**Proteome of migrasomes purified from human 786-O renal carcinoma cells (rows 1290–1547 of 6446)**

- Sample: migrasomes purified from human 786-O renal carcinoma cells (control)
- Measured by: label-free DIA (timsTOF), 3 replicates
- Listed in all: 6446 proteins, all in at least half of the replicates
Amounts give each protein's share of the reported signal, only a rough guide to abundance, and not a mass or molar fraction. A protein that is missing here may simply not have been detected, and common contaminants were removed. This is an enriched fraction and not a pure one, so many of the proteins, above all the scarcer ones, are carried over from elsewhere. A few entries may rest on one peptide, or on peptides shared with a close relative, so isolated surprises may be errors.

rank	gene	description	amount (%)	known_location
1290	PNPLA6	Patatin-like phospholipase domain-containing protein 6	0.017	endoplasmic reticulum
1291	RPL13	Large ribosomal subunit protein eL13	0.017	cytoplasm
1292	RAP1A	Ras-related protein Rap-1A	0.017	cell membrane and cytoplasm
1293	LARS2	Leucine--tRNA ligase, mitochondrial	0.017	mitochondrion
1294	GPR107	Protein GPR107	0.017	cell membrane and Golgi
1295	RFT1	Man(5)GlcNAc(2)-PP-dolichol translocation protein RFT1	0.017	endoplasmic reticulum
1296	MAN1B1	Endoplasmic reticulum mannosyl-oligosaccharide 1,2-alpha-mannosidase	0.017	endoplasmic reticulum
1297	RPL12	Large ribosomal subunit protein uL11	0.017	cytoplasm
1298	GPS1	COP9 signalosome complex subunit 1	0.017	cytoplasm and nucleus
1299	NDUFC2	NADH dehydrogenase [ubiquinone] 1 subunit C2	0.017	mitochondrion
1300	JAG1	Protein jagged-1	0.017	membrane and cell membrane
1301	CAPN2	Calpain-2 catalytic subunit	0.017	cytoplasm and cell membrane
1302	EXOC4	Exocyst complex component 4	0.017	midbody and midbody ring
1303	SMS	Spermine synthase	0.017	
1304	ACTR1A	Alpha-centractin	0.017	cytoplasm and cytoskeleton
1305	BET1	BET1 homolog	0.017	endoplasmic reticulum and Golgi
1306	MGST1	Microsomal glutathione S-transferase 1	0.017	endoplasmic reticulum and mitochondrion
1307	FMC1	Protein FMC1 homolog	0.017	mitochondrion
1308	GLB1	Beta-galactosidase	0.017	lysosome and cytoplasm
1309	CHMP2B	Charged multivesicular body protein 2b	0.017	cytoplasm and cytosol
1310	CMPK1	UMP-CMP kinase	0.017	nucleus and cytoplasm
1311	PRORP	Mitochondrial ribonuclease P catalytic subunit	0.017	mitochondrion
1312	SBDS	Ribosome maturation protein SBDS	0.017	cytoplasm and nucleus
1313	ABR	Active breakpoint cluster region-related protein	0.017	cell projection and dendritic spine
1314	TALDO1	Transaldolase	0.017	nucleus and cytoplasm
1315	CLPP	ATP-dependent Clp protease proteolytic subunit, mitochondrial	0.017	mitochondrion
1316	FKBP9	Peptidyl-prolyl cis-trans isomerase FKBP9	0.017	endoplasmic reticulum
1317	PITHD1	PITH domain-containing protein 1	0.017	cytoplasm
1318	RPL36A/RPL36AL	Large ribosomal subunit protein eL42	0.017	cytoplasm
1319	TMEM67	Meckelin	0.017	cell membrane and endoplasmic reticulum
1320	ESD	S-formylglutathione hydrolase	0.017	cytoplasm and cytoplasmic vesicle
1321	CAPRIN1	Caprin-1	0.017	cytoplasm and cytoplasmic ribonucleoprotein granule
1322	RAP2B	Ras-related protein Rap-2b	0.017	recycling endosome membrane
1323	ACO1	Cytoplasmic aconitate hydratase	0.017	cytoplasm and cytosol
1324	DDAH2	Putative hydrolase DDAH2	0.017	cytoplasm and mitochondrion
1325	DCXR	L-xylulose reductase	0.017	membrane
1326	GIPC1	PDZ domain-containing protein GIPC1	0.017	cytoplasm and membrane
1327	MRPS7	Small ribosomal subunit protein uS7m	0.016	mitochondrion
1328	MRPS28	Small ribosomal subunit protein bS1m	0.016	mitochondrion
1329	IVD	Isovaleryl-CoA dehydrogenase, mitochondrial	0.016	mitochondrion
1330	PFDN6	Prefoldin subunit 6	0.016	
1331	NCKAP1	Nck-associated protein 1	0.016	cell membrane and cell projection
1332	HMGCL	Hydroxymethylglutaryl-CoA lyase, mitochondrial	0.016	mitochondrion and peroxisome
1333	NCL	Nucleolin	0.016	nucleus and nucleolus
1334	EIF3C	Eukaryotic translation initiation factor 3 subunit C	0.016	cytoplasm
1335	TRIP10	Cdc42-interacting protein 4	0.016	cytoplasm and cytoskeleton
1336	TXN2	Thioredoxin, mitochondrial	0.016	mitochondrion
1337	PLD2	Phospholipase D2	0.016	cell membrane
1338	PIP5K1A	Phosphatidylinositol 4-phosphate 5-kinase type-1 alpha	0.016	cell membrane and cytoplasm
1339	ROCK1	Rho-associated protein kinase 1	0.016	cytoplasm and cytoskeleton
1340	GRHPR	Glyoxylate reductase/hydroxypyruvate reductase	0.016	
1341	XRCC5	X-ray repair cross-complementing protein 5	0.016	nucleus and nucleolus
1342	CDC42BPB	Serine/threonine-protein kinase MRCK beta	0.016	cytoplasm and cell membrane
1343	TPD52	Tumor protein D52	0.016	
1344	FLVCR1	Choline/ethanolamine transporter FLVCR1	0.016	cell membrane and mitochondrion
1345	DYNC2H1	Cytoplasmic dynein 2 heavy chain 1	0.016	cytoplasm and cytoskeleton
1346	AKT1S1	Proline-rich AKT1 substrate 1	0.016	cytoplasm and cytosol
1347	PRMT1	Protein arginine N-methyltransferase 1	0.016	nucleus and nucleoplasm
1348	FBLN1	Fibulin-1	0.016	secreted and extracellular space
1349	MRPL32	Large ribosomal subunit protein bL32m	0.016	mitochondrion
1350	PYGL	Glycogen phosphorylase, liver form	0.016	cytoplasm and cytosol
1351	PRPF19	Pre-mRNA-processing factor 19	0.016	nucleus and nucleoplasm
1352	IARS1	Isoleucine--tRNA ligase, cytoplasmic	0.016	cytoplasm and cytosol
1353	TAP2	Antigen peptide transporter 2	0.016	endoplasmic reticulum
1354	USP7	Ubiquitin carboxyl-terminal hydrolase 7	0.016	nucleus and cytoplasm
1355	G6PD	Glucose-6-phosphate 1-dehydrogenase	0.016	cytoplasm and cytosol
1356	DHRS7B	Dehydrogenase/reductase SDR family member 7B	0.016	endoplasmic reticulum
1357	PSMD9	26S proteasome non-ATPase regulatory subunit 9	0.016	
1358	MPST	3-mercaptopyruvate sulfurtransferase	0.016	cytoplasm and mitochondrion
1359	NRAS	GTPase NRas	0.016	cell membrane and Golgi
1360	WDR82	WD repeat-containing protein 82	0.016	nucleus and chromosome
1361	PDCD6	Programmed cell death protein 6	0.016	endoplasmic reticulum and cytoplasmic vesicle
1362	NDUFAF4	NADH dehydrogenase [ubiquinone] 1 alpha subcomplex assembly factor 4	0.016	mitochondrion and membrane
1363	NDFIP1	NEDD4 family-interacting protein 1	0.016	endosome membrane and Golgi
1364	TSPAN6	Tetraspanin-6	0.016	membrane
1365	BCAT2	Branched-chain-amino-acid aminotransferase, mitochondrial	0.016	mitochondrion
1366	MTFP1	Mitochondrial fission process protein 1	0.016	mitochondrion
1367	SEPTIN11	Septin-11	0.016	cytoplasm and cytoskeleton
1368	EIF3E	Eukaryotic translation initiation factor 3 subunit E	0.016	cytoplasm and nucleus
1369	ABCF2	ATP-binding cassette sub-family F member 2	0.016	
1370	CTSZ	Cathepsin Z	0.016	lysosome
1371	TOMM40	Mitochondrial import receptor subunit TOM40 homolog	0.016	mitochondrion
1372	FKBP14	Peptidyl-prolyl cis-trans isomerase FKBP14	0.016	endoplasmic reticulum
1373	EIF5B	Eukaryotic translation initiation factor 5B	0.016	cytoplasm
1374	EXOC1	Exocyst complex component 1	0.016	midbody and midbody ring
1375	ACTL6A	Actin-like protein 6A	0.016	nucleus
1376	MRPS15	Small ribosomal subunit protein uS15m	0.016	mitochondrion
1377	ALG9	Alpha-1,2-mannosyltransferase ALG9	0.016	endoplasmic reticulum
1378	TMEM205	Transmembrane protein 205	0.016	membrane
1379	SNRPB/SNRPN	Small nuclear ribonucleoprotein-associated proteins B and B'	0.016	cytoplasm and cytosol
1380	HIBCH	3-hydroxyisobutyryl-CoA hydrolase, mitochondrial	0.016	mitochondrion
1381	P3H3	Prolyl 3-hydroxylase 3	0.016	endoplasmic reticulum
1382	RBM27	RNA-binding protein 27	0.016	cytoplasm and nucleus
1383	NF2	Merlin	0.016	cell projection and filopodium membrane
1384	SEC61B	Protein transport protein Sec61 subunit beta	0.016	endoplasmic reticulum
1385	TSG101	Tumor susceptibility gene 101 protein	0.016	cytoplasm and early endosome membrane
1386	PKN2	Serine/threonine-protein kinase N2	0.016	cytoplasm and nucleus
1387	RAB9A	Ras-related protein Rab-9A	0.016	cell membrane and endoplasmic reticulum
1388	LARS1	Leucine--tRNA ligase, cytoplasmic	0.016	cytoplasm
1389	NAA10	N-alpha-acetyltransferase 10	0.016	cytoplasm and nucleus
1390	ATXN10	Ataxin-10	0.016	cytoplasm and perinuclear region
1391	GTPBP6	Putative GTP-binding protein 6	0.016	
1392	MELK	Maternal embryonic leucine zipper kinase	0.016	cell membrane
1393	FASTKD5	FAST kinase domain-containing protein 5, mitochondrial	0.016	mitochondrion
1394	ABCD3	ATP-binding cassette sub-family D member 3	0.016	peroxisome
1395	NUP133	Nuclear pore complex protein Nup133	0.016	nucleus and nuclear pore complex
1396	LSM1	U6 snRNA-associated Sm-like protein LSm1	0.016	cytoplasm and p-body
1397	PFDN2	Prefoldin subunit 2	0.016	nucleus and cytoplasm
1398	SLC25A20	Mitochondrial carnitine/acylcarnitine carrier protein	0.016	mitochondrion
1399	CRKL	Crk-like protein	0.015	
1400	GLOD4	Glyoxalase domain-containing protein 4	0.015	mitochondrion
1401	PHPT1	14 kDa phosphohistidine phosphatase	0.015	cytoplasm
1402	AP2S1	AP-2 complex subunit sigma	0.015	cell membrane and membrane
1403	PFN2	Profilin-2	0.015	cytoplasm and cytoskeleton
1404	GAN	Gigaxonin	0.015	cytoplasm and cytoskeleton
1405	HACL1	2-hydroxyacyl-CoA lyase 1	0.015	peroxisome
1406	SH3GL1	Endophilin-A2	0.015	cytoplasm and early endosome membrane
1407	SCAMP3	Secretory carrier-associated membrane protein 3	0.015	membrane
1408	MAN1A2	Mannosyl-oligosaccharide 1,2-alpha-mannosidase IB	0.015	Golgi
1409	ENOPH1	Enolase-phosphatase E1	0.015	cytoplasm and nucleus
1410	NCAPG	Condensin complex subunit 3	0.015	nucleus and cytoplasm
1411	SHC1	SHC-transforming protein 1	0.015	cytoplasm and cell junction
1412	HMOX2	Heme oxygenase 2	0.015	microsome membrane and endoplasmic reticulum
1413	ARCN1	Coatomer subunit delta	0.015	cytoplasm and Golgi
1414	LRRC8A	Volume-regulated anion channel subunit LRRC8A	0.015	cell membrane and lysosome
1415	MRPS18A	Large ribosomal subunit protein mL66	0.015	mitochondrion
1416	AAK1	AP2-associated protein kinase 1	0.015	cell membrane and membrane
1417	LRRC8C	Volume-regulated anion channel subunit LRRC8C	0.015	cell membrane and endoplasmic reticulum
1418	AUP1	Lipid droplet-regulating VLDL assembly factor AUP1	0.015	endoplasmic reticulum and lipid droplet
1419	PIP4K2C	Phosphatidylinositol 5-phosphate 4-kinase type-2 gamma	0.015	endoplasmic reticulum and cytoplasm
1420	CNPY4	Protein canopy homolog 4	0.015	secreted
1421	DARS1	Aspartate--tRNA ligase, cytoplasmic	0.015	cytoplasm and cytosol
1422	AARS1	Alanine--tRNA ligase, cytoplasmic	0.015	cytoplasm and nucleus
1423	RPS28	Small ribosomal subunit protein eS28	0.015	cytoplasm and cytosol
1424	GRPEL2	GrpE protein homolog 2, mitochondrial	0.015	mitochondrion
1425	PAM16	Mitochondrial import inner membrane translocase subunit TIM16	0.015	mitochondrion
1426	NOTCH2	Neurogenic locus notch homolog protein 2	0.015	cell membrane and nucleus
1427	SLC35A4	SLC35A4 upstream open reading frame protein	0.015	mitochondrion
1428	TIPRL	TIP41-like protein	0.015	cytoplasm
1429	B4GALT7	Beta-1,4-galactosyltransferase 7	0.015	Golgi
1430	HINT1	Adenosine 5'-monophosphoramidase HINT1	0.015	cytoplasm and nucleus
1431	EEF1B2	Elongation factor 1-beta	0.015	
1432	MICOS10	MICOS complex subunit MIC10	0.015	mitochondrion
1433	EIF3B	Eukaryotic translation initiation factor 3 subunit B	0.015	cytoplasm and stress granule
1434	ADAM17	Disintegrin and metalloproteinase domain-containing protein 17	0.015	cell membrane
1435	GTPBP10	GTP-binding protein 10	0.015	nucleus and nucleolus
1436	CYB5B	Cytochrome b5 type B	0.015	mitochondrion
1437	NUDT5	ADP-sugar pyrophosphatase	0.015	nucleus
1438	QARS1	Glutamine--tRNA ligase	0.015	cytoplasm and cytosol
1439	CORO1B	Coronin-1B	0.015	cytoplasm and cytoskeleton
1440	RAB27A	Ras-related protein Rab-27A	0.015	membrane and melanosome
1441	SH3BGRL3	SH3 domain-binding glutamic acid-rich-like protein 3	0.015	cytoplasm and cytosol
1442	YKT6	Synaptobrevin homolog YKT6	0.015	cytoplasm and cytosol
1443	VPS37B	Vacuolar protein sorting-associated protein 37B	0.015	late endosome membrane
1444	RNPEP	Aminopeptidase B	0.015	secreted
1445	THEM6	Protein THEM6	0.015	secreted
1446	XPNPEP3	Xaa-Pro aminopeptidase 3	0.015	mitochondrion and cytoplasm
1447	FDPS	Farnesyl pyrophosphate synthase	0.015	cytoplasm
1448	NUP93	Nuclear pore complex protein Nup93	0.015	nucleus and nuclear pore complex
1449	ATP5F1E	ATP synthase F(1) complex subunit epsilon, mitochondrial	0.015	mitochondrion
1450	RAI14	Ankycorbin	0.015	cytoplasm and cytoskeleton
1451	DHX15	ATP-dependent RNA helicase DHX15	0.015	nucleus and nucleolus
1452	PIN1	Peptidyl-prolyl cis-trans isomerase NIMA-interacting 1	0.015	nucleus and cytoplasm
1453	SLC29A1	Equilibrative nucleoside transporter 1	0.015	basolateral cell membrane and apical cell membrane
1454	KIF14	Kinesin-like protein KIF14	0.015	nucleus and cytoplasm
1455	TSPAN2	Tetraspanin-2	0.015	membrane
1456	USP9X	Ubiquitin carboxyl-terminal hydrolase 9X	0.015	cytoplasm and cytosol
1457	SLC30A7	Zinc transporter 7	0.015	Golgi and cytoplasmic vesicle
1458	NUP160	Nuclear pore complex protein Nup160	0.015	nucleus and nuclear pore complex
1459	CSRP1	Cysteine and glycine-rich protein 1	0.015	nucleus
1460	QPCTL	Glutaminyl-peptide cyclotransferase-like protein	0.015	Golgi
1461	GNB4	Guanine nucleotide-binding protein subunit beta-4	0.015	
1462	EMC4	ER membrane protein complex subunit 4	0.015	endoplasmic reticulum
1463	SSR3	Translocon-associated protein subunit gamma	0.015	endoplasmic reticulum
1464	UBA6	Ubiquitin-like modifier-activating enzyme 6	0.015	
1465	GNS	N-acetylglucosamine-6-sulfatase	0.015	lysosome
1466	CSTB	Cystatin-B	0.015	cytoplasm and nucleus
1467	METTL15	12S rRNA N(4)-cytidine methyltransferase METTL15	0.015	mitochondrion
1468	NDUFAF2	NADH dehydrogenase [ubiquinone] 1 alpha subcomplex assembly factor 2	0.015	mitochondrion
1469	POFUT1	GDP-fucose protein O-fucosyltransferase 1	0.015	endoplasmic reticulum
1470	MET	Hepatocyte growth factor receptor	0.015	membrane and secreted
1471	NUDC	Nuclear migration protein nudC	0.015	cytoplasm and cytoskeleton
1472	COQ9	Ubiquinone biosynthesis protein COQ9, mitochondrial	0.015	mitochondrion
1473	MMAB	Corrinoid adenosyltransferase MMAB	0.015	mitochondrion
1474	NAMPT	Nicotinamide phosphoribosyltransferase	0.015	nucleus and cytoplasm
1475	VAPB	Vesicle-associated membrane protein-associated protein B/C	0.015	endoplasmic reticulum
1476	PARD3	Partitioning defective 3 homolog	0.015	cytoplasm and endomembrane system
1477	GPT2	Alanine aminotransferase 2	0.015	
1478	RTN3	Reticulon-3	0.015	endoplasmic reticulum and Golgi
1479	ELAC2	Zinc phosphodiesterase ELAC protein 2	0.014	mitochondrion and nucleus
1480	MAN2A1	Alpha-mannosidase 2	0.014	Golgi
1481	CAPN1	Calpain-1 catalytic subunit	0.014	cytoplasm and cell membrane
1482	IPO9	Importin-9	0.014	cytoplasm and nucleus
1483	ATP5MG	ATP synthase F(0) complex subunit g, mitochondrial	0.014	mitochondrion
1484	ANP32B	Acidic leucine-rich nuclear phosphoprotein 32 family member B	0.014	nucleus and cytoplasm
1485	MRPS2	Small ribosomal subunit protein uS2m	0.014	mitochondrion
1486	TPP2	Tripeptidyl-peptidase 2	0.014	cytoplasm and nucleus
1487	TMEM214	Transmembrane protein 214	0.014	endoplasmic reticulum
1488	KPNA6	Importin subunit alpha-7	0.014	
1489	PRPSAP2	Phosphoribosyl pyrophosphate synthase-associated protein 2	0.014	
1490	RAP2C	Ras-related protein Rap-2c	0.014	cytoplasm and recycling endosome membrane
1491	CUL1	Cullin-1	0.014	
1492	BCKDHA	2-oxoisovalerate dehydrogenase subunit alpha, mitochondrial	0.014	mitochondrion
1493	NSUN2	RNA cytosine C(5)-methyltransferase NSUN2	0.014	nucleus and nucleolus
1494	KIAA0319L	Dyslexia-associated protein KIAA0319-like protein	0.014	cytoplasmic granule membrane and Golgi
1495	RCC2	Protein RCC2	0.014	nucleus and nucleolus
1496	SLC35A3	UDP-N-acetylglucosamine transporter	0.014	Golgi
1497	CEP55	Centrosomal protein of 55 kDa	0.014	cytoplasm and cytoskeleton
1498	VPS13D	Intermembrane lipid transfer protein VPS13D	0.014	
1499	RBBP4	Histone-binding protein RBBP4	0.014	nucleus and chromosome
1500	TPST1	Protein-tyrosine sulfotransferase 1	0.014	Golgi
1501	TRMT112	Multifunctional methyltransferase subunit TRM112-like protein	0.014	nucleus and nucleoplasm
1502	RDH11	Retinol dehydrogenase 11	0.014	endoplasmic reticulum
1503	NTPCR	Cancer-related nucleoside-triphosphatase	0.014	
1504	ALDH3A2	Aldehyde dehydrogenase family 3 member A2	0.014	microsome membrane and endoplasmic reticulum
1505	LOXL2	Lysyl oxidase homolog 2	0.014	secreted and extracellular space
1506	RASA3	Ras GTPase-activating protein 3	0.014	cell membrane
1507	GLMN	Glomulin	0.014	
1508	PALM2AKAP2	PALM2-AKAP2 fusion protein	0.014	apical cell membrane
1509	PPAT	Amidophosphoribosyltransferase	0.014	
1510	MICU2	Calcium uptake protein 2, mitochondrial	0.014	mitochondrion
1511	NCAPD2	Condensin complex subunit 1	0.014	nucleus and cytoplasm
1512	GPRIN1	G protein-regulated inducer of neurite outgrowth 1	0.014	cell membrane and cell projection
1513	SNRPD1	Small nuclear ribonucleoprotein Sm D1	0.014	cytoplasm and cytosol
1514	U2AF1	Splicing factor U2AF 35 kDa subunit	0.014	nucleus
1515	SEPTIN9	Septin-9	0.014	cytoplasm and cytoskeleton
1516	GXYLT1	Glucoside xylosyltransferase 1	0.014	membrane
1517	ACBD3	Golgi resident protein GCP60	0.014	Golgi and mitochondrion
1518	CNOT1	CCR4-NOT transcription complex subunit 1	0.014	cytoplasm and p-body
1519	CNBP	CCHC-type zinc finger nucleic acid binding protein	0.014	nucleus and cytoplasm
1520	TATDN1	Deoxyribonuclease TATDN1	0.014	nucleus
1521	PRMT3	Protein arginine N-methyltransferase 3	0.014	cytoplasm and cytosol
1522	WASF2	Actin-binding protein WASF2	0.014	cytoplasm and cytoskeleton
1523	EIF5	Eukaryotic translation initiation factor 5	0.014	cytoplasm
1524	STX3	Syntaxin-3	0.014	apical cell membrane and nucleus
1525	RAB6D/RAB6C	Ras-related protein Rab-6D	0.014	
1526	VTA1	Vacuolar protein sorting-associated protein VTA1 homolog	0.014	cytoplasm and endosome membrane
1527	DDB1	DNA damage-binding protein 1	0.014	cytoplasm and nucleus
1528	UTRN	Utrophin	0.014	postsynaptic cell membrane and cytoplasm
1529	BPHL	Serine hydrolase BPHL	0.014	mitochondrion
1530	COX15	Heme A synthase COX15	0.014	mitochondrion
1531	RIPOR1	Rho family-interacting cell polarization regulator 1	0.014	cytoplasm and Golgi
1532	ULK3	Serine/threonine-protein kinase ULK3	0.014	cytoplasm
1533	CDC42SE2	CDC42 small effector protein 2	0.014	cytoplasm and cytoskeleton
1534	SCRN1	Secernin-1	0.014	cytoplasm
1535	ABCF1	ATP-binding cassette sub-family F member 1	0.014	cytoplasm and nucleus
1536	LONP2	Lon protease homolog 2, peroxisomal	0.014	peroxisome
1537	TMEM87A	Transmembrane protein 87A	0.014	cell membrane and Golgi
1538	MCAT	Malonyl-CoA-acyl carrier protein transacylase, mitochondrial	0.014	mitochondrion
1539	VAV2	Guanine nucleotide exchange factor VAV2	0.014	
1540	TGFB1	Transforming growth factor beta-1 proprotein	0.014	secreted and extracellular space
1541	MPC2	Mitochondrial pyruvate carrier 2	0.014	mitochondrion
1542	ACOT2	Acyl-coenzyme A thioesterase 2, mitochondrial	0.014	mitochondrion
1543	ANTXR1	Anthrax toxin receptor 1	0.014	cell membrane and cell projection
1544	CRELD2	Protein disulfide isomerase CRELD2	0.014	endoplasmic reticulum
1545	NIT2	Omega-amidase NIT2	0.014	cytoplasm
1546	PEX14	Peroxisomal membrane protein PEX14	0.014	peroxisome
1547	ABCB7	Iron-sulfur clusters transporter ABCB7, mitochondrial	0.014	mitochondrion